**STX1B (Syntaxin-1B), Bos taurus**

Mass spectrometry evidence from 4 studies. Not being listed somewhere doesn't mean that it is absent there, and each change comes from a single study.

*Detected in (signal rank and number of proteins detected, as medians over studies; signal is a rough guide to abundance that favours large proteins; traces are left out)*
- cerebral cortex: no. 130 of 1200 (1 study)
- arcuate nucleus: no. 350 of 4300 (1 study)
- vitreous humor: no. 790 of 1200 (1 study)

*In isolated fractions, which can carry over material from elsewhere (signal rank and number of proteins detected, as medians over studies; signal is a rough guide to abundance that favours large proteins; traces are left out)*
- rod outer segments, membranes: no. 140 of 2900 (1 study)